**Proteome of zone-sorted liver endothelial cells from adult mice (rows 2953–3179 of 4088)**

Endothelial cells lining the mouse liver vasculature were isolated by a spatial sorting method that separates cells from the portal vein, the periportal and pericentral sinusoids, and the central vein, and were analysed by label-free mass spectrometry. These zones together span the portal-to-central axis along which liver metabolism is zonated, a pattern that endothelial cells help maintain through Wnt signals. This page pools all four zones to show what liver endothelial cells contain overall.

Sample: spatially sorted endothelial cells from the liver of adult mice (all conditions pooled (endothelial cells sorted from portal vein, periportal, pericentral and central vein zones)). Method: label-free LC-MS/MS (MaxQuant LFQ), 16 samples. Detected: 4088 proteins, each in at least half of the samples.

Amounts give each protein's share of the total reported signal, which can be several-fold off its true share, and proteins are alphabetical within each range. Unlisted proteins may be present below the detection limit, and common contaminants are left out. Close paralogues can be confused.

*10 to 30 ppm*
gene	accession	description
9930111J21Rik2	Q5SVP2	RIKEN cDNA 9930111J21 gene 2
Aaas	P58742	Aladin
Acox3	Q9EPL9	Peroxisomal acyl-coenzyme A oxidase 3
Actr5	Q80US4	Actin-related protein 5
Adam9	Q61072	Disintegrin and metalloproteinase domain-containing protein 9
Adh1	P00329	Alcohol dehydrogenase 1
Agtrap	Q9WVK0	Type-1 angiotensin II receptor-associated protein
Ak3	Q9WTP7	GTP:AMP phosphotransferase AK3, mitochondrial
Akt3	Q9WUA6	RAC-gamma serine/threonine-protein kinase
Als2cl	Q60I26	ALS2 C-terminal-like protein
Ankrd13a	Q80UP5	Ankyrin repeat domain-containing protein 13A
Ankrd28	Q505D1	Serine/threonine-protein phosphatase 6 regulatory ankyrin repeat subunit A
Ankrd50	F7BE84	Ankyrin repeat domain 50
Ap1g2	O88512	AP-1 complex subunit gamma-like 2
Apip	Q9WVQ5	Methylthioribulose-1-phosphate dehydratase
Arfgef1	G3X9K3	Brefeldin A-inhibited guanine nucleotide-exchange protein 1
Arglu1	Q3UL36	Arginine and glutamate-rich protein 1
Arhgef11	Q68FM7	Rho guanine nucleotide exchange factor 11
Armc8	Q9DBR3	Armadillo repeat-containing protein 8
Atf7ip	Q7TT18	Activating transcription factor 7-interacting protein 1
Atp11a	P98197	Phospholipid-transporting ATPase IH
Atp5f1d	Q9D3D9	ATP synthase F(1) complex subunit delta, mitochondrial
Atp5me	Q06185	ATP synthase F(0) complex subunit e, mitochondrial
Atp6v1g1	Q9CR51	V-type proton ATPase subunit G 1
Atxn2	O70305	Ataxin-2
Bak1	O08734	Bcl-2 homologous antagonist/killer
Bnip2	O54940	BCL2/adenovirus E1B 19 kDa protein-interacting protein 2
Brd2	Q7JJ13	Bromodomain-containing protein 2
Camsap2	Q8C1B1	Calmodulin-regulated spectrin-associated protein 2
Ccny	Q8BGU5	Cyclin-Y
Cd55/Cd55b	Q61475	Complement decay-accelerating factor, GPI-anchored
Chmp3	Q9CQ10	Charged multivesicular body protein 3
Ciao1	Q99KN2	Probable cytosolic iron-sulfur protein assembly protein CIAO1
Cisd2	Q9CQB5	CDGSH iron-sulfur domain-containing protein 2
Clptm1l	Q8BXA5	Lipid scramblase CLPTM1L
Cmtm6	Q9CZ69	CKLF-like MARVEL transmembrane domain-containing protein 6
Cnot2	Q8C5L3	CCR4-NOT transcription complex subunit 2
Commd2	Q8BXC6	COMM domain-containing protein 2
Commd4	Q9CQ02	COMM domain-containing protein 4
Cox5a	P12787	Cytochrome c oxidase subunit 5A, mitochondrial
Cox6c	Q9CPQ1	Cytochrome c oxidase subunit 6C
Crtap	Q9CYD3	Cartilage-associated protein
Csnk1a1	Q8BK63	Casein kinase I isoform alpha
Ctdspl	P58465	CTD small phosphatase-like protein
Cul4b	A2A432	Cullin-4B
Cutc	Q9D8X1	Copper homeostasis protein cutC homolog
Cwc27	Q3TKY6	Spliceosome-associated protein CWC27 homolog
Cyp26b1	Q811W2	Cytochrome P450 26B1
Cyp2f2	P33267	Cytochrome P450 2F2
Cyria	Q8BHZ0	CYFIP-related Rac1 interactor A
Ddx47	Q9CWX9	Probable ATP-dependent RNA helicase DDX47
Dglucy	Q8BH86	D-glutamate cyclase, mitochondrial
Dhrs1	Q99L04	Dehydrogenase/reductase SDR family member 1
Dipk2a	Q3USZ8	Divergent protein kinase domain 2A
Dlgap4	B1AZP2	Disks large-associated protein 4
Dmwd	Q08274	Dystrophia myotonica WD repeat-containing protein
Dmxl1	Q6PNC0	DmX-like protein 1
Dnajb1	Q9QYJ3	DnaJ homolog subfamily B member 1
Dock7	Q8R1A4	Dedicator of cytokinesis protein 7
Dpy19l4	A2AJQ3	Probable C-mannosyltransferase DPY19L4
Dynlrb1	P62627	Dynein light chain roadblock-type 1
Dynlt1	P51807	Dynein light chain Tctex-type 1
Ebp	P70245	3-beta-hydroxysteroid-Delta(8),Delta(7)-isomerase
Edc3	Q8K2D3	Enhancer of mRNA-decapping protein 3
Ehbp1l1	Q99MS7	EH domain-binding protein 1-like protein 1
Elob	P62869	Elongin-B
Epha2	Q03145	Ephrin type-A receptor 2
Ephx2	P34914	Bifunctional epoxide hydrolase 2
Ets1	P27577	Protein C-ets-1
Exosc7	Q9D0M0	Exosome complex exonuclease RRP42
Fabp1	P12710	Fatty acid-binding protein, liver
Fam171a2	A2A699	Protein FAM171A2
Fbxl20	Q9CZV8	F-box/LRR-repeat protein 20
Fdps	Q920E5	Farnesyl pyrophosphate synthase
Fermt3	Q8K1B8	Fermitin family homolog 3
Fkbp2	P45878	Peptidyl-prolyl cis-trans isomerase FKBP2
Fli1	P26323	Friend leukemia integration 1 transcription factor
Fryl	F8VQ05	FRY like transcription coactivator
Fyttd1	Q91Z49	UAP56-interacting factor
Ganc	Q8BVW0	Neutral alpha-glucosidase C
Gclm	O09172	Glutamate--cysteine ligase regulatory subunit
Gemin5	Q8BX17	Gem-associated protein 5
Gigyf1	Q99MR1	GRB10-interacting GYF protein 1
Gopc	Q8BH60	Golgi-associated PDZ and coiled-coil motif-containing protein
Gpx7	Q99LJ6	Glutathione peroxidase 7
Grb10	Q60760	Growth factor receptor-bound protein 10
Grk6	O70293	G protein-coupled receptor kinase 6
Grwd1	Q810D6	Glutamate-rich WD repeat-containing protein 1
Gtf2f1	Q3THK3	General transcription factor IIF subunit 1
Hexim1	Q8R409	Protein HEXIM1
Hlcs	Q920N2	Biotin--protein ligase
Hspa13	Q8BM72	Heat shock 70 kDa protein 13
Ikbkb	A0A0R4J0T4	Inhibitor of nuclear factor kappa-B kinase subunit beta
Insr	P15208	Insulin receptor
Ints9	Q8K114	Integrator complex subunit 9
Ipo4	Q8VI75	Importin-4
Itgb3	O54890	Integrin beta-3
Ivns1abp	Q920Q8	Influenza virus NS1A-binding protein homolog
Jak3	Q62137	Tyrosine-protein kinase JAK3
Kiaa2013	Q91X21	Uncharacterized protein KIAA2013
Klc4	Q9DBS5	Kinesin light chain 4
Larp7	Q05CL8	La-related protein 7
Las1l	A2BE28	Ribosomal biogenesis protein LAS1L
Lims2	Q91XD2	LIM and senescent cell antigen-like-containing domain protein 2
Lipe	P54310	Hormone-sensitive lipase
Lmbrd1	Q8K0B2	Lysosomal cobalamin transport escort protein LMBD1
Lsm2	O35900	U6 snRNA-associated Sm-like protein LSm2
Lsm8	Q6ZWM4	U6 snRNA-associated Sm-like protein LSm8
Lztfl1	Q9JHQ5	Leucine zipper transcription factor-like protein 1
Mapkap1	Q8BKH7	Target of rapamycin complex 2 subunit MAPKAP1
Mapre3	Q6PER3	Microtubule-associated protein RP/EB family member 3
Mark3	Q03141	MAP/microtubule affinity-regulating kinase 3
Mgat5	Q8R4G6	Alpha-1,6-mannosylglycoprotein 6-beta-N-acetylglucosaminyltransferase A
Mgst1	Q91VS7	Microsomal glutathione S-transferase 1
Msra	Q9D6Y7	Mitochondrial peptide methionine sulfoxide reductase
Mtr	A6H5Y3	Methionine synthase
Mttp	O08601	Microsomal triglyceride transfer protein large subunit
Myo9b	Q9QY06	Unconventional myosin-IXb
Naalad2	Q9CZR2	N-acetylated-alpha-linked acidic dipeptidase 2
Naprt	Q8CC86	Nicotinate phosphoribosyltransferase
Nbea	Q9EPN1	Neurobeachin
Ndc1	Q8VCB1	Nucleoporin NDC1
Ndst1	Q3UHN9	Bifunctional heparan sulfate N-deacetylase/N-sulfotransferase 1
Ndufa13	Q9ERS2	NADH dehydrogenase [ubiquinone] 1 alpha subcomplex subunit 13
Ndufa5	Q9CPP6	NADH dehydrogenase [ubiquinone] 1 alpha subcomplex subunit 5
Ndufb9	Q9CQJ8	NADH dehydrogenase [ubiquinone] 1 beta subcomplex subunit 9
Ndufv2	Q9D6J6	NADH dehydrogenase [ubiquinone] flavoprotein 2, mitochondrial
Nipsnap3b	Q9CQE1	Protein NipSnap homolog 3B
Nme1	P15532	Nucleoside diphosphate kinase A
Npc1	O35604	NPC intracellular cholesterol transporter 1
Nup35	Q8R4R6	Nucleoporin NUP35
Nup37	Q9CWU9	Nucleoporin Nup37
Nup62	Q63850	Nuclear pore glycoprotein p62
Ogfr	Q99PG2	Opioid growth factor receptor
Optn	Q8K3K8	Optineurin
Otud4	B2RRE7	OTU domain-containing protein 4
Pacs2	Q3V3Q7	Phosphofurin acidic cluster sorting protein 2
Parp12	Q8BZ20	Protein mono-ADP-ribosyltransferase PARP12
Pbrm1	Q8BSQ9	Protein polybromo-1
Pcnp	Q6P8I4	PEST proteolytic signal-containing nuclear protein
Pdxk	Q8K183	Pyridoxal kinase
Pex14	Q9R0A0	Peroxisomal membrane protein PEX14
Pfdn2	O70591	Prefoldin subunit 2
Phyhd1	Q9DB26	Phytanoyl-CoA dioxygenase domain-containing protein 1
Piezo1	E2JF22	Piezo-type mechanosensitive ion channel component 1
Pin1	Q9QUR7	Peptidyl-prolyl cis-trans isomerase NIMA-interacting 1
Pip4p1	Q3TWL2	Type 1 phosphatidylinositol 4,5-bisphosphate 4-phosphatase
Pld1	Q9Z280	Phospholipase D1
Pld4	Q8BG07	5'-3' exonuclease PLD4
Pmpcb	Q9CXT8	Mitochondrial-processing peptidase subunit beta
Pofut2	Q8VHI3	GDP-fucose protein O-fucosyltransferase 2
Ppil4	Q9CXG3	Peptidyl-prolyl cis-trans isomerase-like 4
Ppp1r16b	Q8VHQ3	Protein phosphatase 1 regulatory inhibitor subunit 16B
Ppp4r2	Q0VGB7	Serine/threonine-protein phosphatase 4 regulatory subunit 2
Prag1	Q571I4	Inactive tyrosine-protein kinase PRAG1
Prkd3	Q8K1Y2	Serine/threonine-protein kinase D3
Prpf38a	Q4FK66	Pre-mRNA-splicing factor 38A
Prrc2b	Q7TPM1	Protein PRRC2B
Pter	Q60866	N-acetyltaurine hydrolase
Ptges2	Q8BWM0	Prostaglandin E synthase 2
Ptms	Q9D0J8	Parathymosin
Pttg1ip	Q8R143	Pituitary tumor-transforming gene 1 protein-interacting protein
Pycard	Q9EPB4	Apoptosis-associated speck-like protein containing a CARD
Rab3d	P35276	Ras-related protein Rab-3D
Rbm6	Q3ULB0	RNA binding motif protein 6
Rbm8a	Q9CWZ3	RNA-binding protein 8A
Rcor1	Q8CFE3	REST corepressor 1
Rexo2	Q9D8S4	Oligoribonuclease, mitochondrial
Rgl1	Q60695	Ral guanine nucleotide dissociation stimulator-like 1
Riox1	Q9JJF3	Ribosomal oxygenase 1
Rnf2	Q9CQJ4	E3 ubiquitin-protein ligase RING2
Sap130	Q8BIH0	Histone deacetylase complex subunit SAP130
Scrn2	Q8VCA8	Secernin-2
Sec24a	Q3U2P1	Protein transport protein Sec24A
Sgk3	Q9ERE3	Serine/threonine-protein kinase Sgk3
Sh3bgrl	Q9JJU8	Adapter Sh3bgrl
Sigirr	Q9JLZ8	Single Ig IL-1-related receptor
Slc27a5	Q4LDG0	Long-chain fatty acid transport protein 5
Slc35f6	Q8VE96	Solute carrier family 35 member F6
Slco1a1	Q9QXZ6	Solute carrier organic anion transporter family member 1A1
Smad2	Q62432	Mothers against decapentaplegic homolog 2
Smg1	Q8BKX6	Serine/threonine-protein kinase SMG1
Snx21	Q3UR97	Sorting nexin-21
Snx7	Q9CY18	Sorting nexin-7
Soat1	Q61263	Sterol O-acyltransferase 1
Sp1	O89090	Transcription factor Sp1
Srbd1	Q497V5	S1 RNA-binding domain-containing protein 1
Srek1	Q8BZX4	Splicing regulatory glutamine/lysine-rich protein 1
Svil	Q8K4L3	Supervillin
Synj2bp	Q9D6K5	Synaptojanin-2-binding protein
Synrg	Q5SV85	Synergin gamma
Taf6	Q62311	Transcription initiation factor TFIID subunit 6
Tcn2	O88968	Transcobalamin-2
Terf2ip	Q91VL8	Telomeric repeat-binding factor 2-interacting protein 1
Tex264	E9Q137	Testis-expressed protein 264 homolog
Tgfbr2	Q62312	TGF-beta receptor type-2
Thbd	P15306	Thrombomodulin
Tm9sf1	Q9DBU0	Transmembrane 9 superfamily member 1
Tmco1	Q921L3	Calcium load-activated calcium channel
Tmem259	Q8CIV2	Membralin
Tmem87a	Q8BXN9	Transmembrane protein 87A
Tmx1	Q8VBT0	Thioredoxin-related transmembrane protein 1
Tor3a	Q9ER38	Torsin-3A
Tp53bp1	P70399	TP53-binding protein 1
Tra2a	Q6PFR5	Transformer-2 protein homolog alpha
Trim65	Q8BFW4	E3 ubiquitin-protein ligase TRIM65
Trip6	Q9Z1Y4	Thyroid receptor-interacting protein 6
Tyk2	Q9R117	Non-receptor tyrosine-protein kinase TYK2
Uap1	Q91YN5	UDP-N-acetylhexosamine pyrophosphorylase
Ube2o	Q6ZPJ3	(E3-independent) E2 ubiquitin-conjugating enzyme UBE2O
Ubqln1	Q8R317	Ubiquilin-1
Ufsp2	Q99K23	Ufm1-specific protease 2
Upf2	A2AT37	Regulator of nonsense transcripts 2
Vbp1	P61759	Prefoldin subunit 3
Vrk1	Q80X41	Serine/threonine-protein kinase VRK1
Vsir	Q9D659	V-type immunoglobulin domain-containing suppressor of T-cell activation
Vti1a	O89116	Vesicle transport through interaction with t-SNAREs homolog 1A
Wdr44	Q6NVE8	WD repeat-containing protein 44
Wtap	Q9ER69	Pre-mRNA-splicing regulator WTAP
Xpo4	Q9ESJ0	Exportin-4
Ythdf2	Q91YT7	YTH domain-containing family protein 2
Zc3h15	Q3TIV5	Zinc finger CCCH domain-containing protein 15
Zc3h7b	F8VPP8	Zinc finger CCCH type containing 7B
Zfyve21	Q8VCM3	Zinc finger FYVE domain-containing protein 21
Zmynd8	A2A485	Zinc finger, MYND-type containing 8
Znf22	Q9ERU3	Zinc finger protein 22
Znf787	Q8BIF9	Zinc finger protein 787